Title: HSFA1B (Heat stress transcription factor A-1b), Arabidopsis thaliana

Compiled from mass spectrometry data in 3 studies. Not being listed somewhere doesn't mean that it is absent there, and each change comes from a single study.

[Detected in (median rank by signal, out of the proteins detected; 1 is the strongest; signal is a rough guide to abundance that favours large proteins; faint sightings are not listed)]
  embryo — #1200 of 1900 (1 study)
  whole plant — #6900 of 10000 (1 study)

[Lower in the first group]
  roots of Arabidopsis thaliana Col-0 seedlings | 300 mM mannitol vs control, 24 h | 2.5-fold (n=4)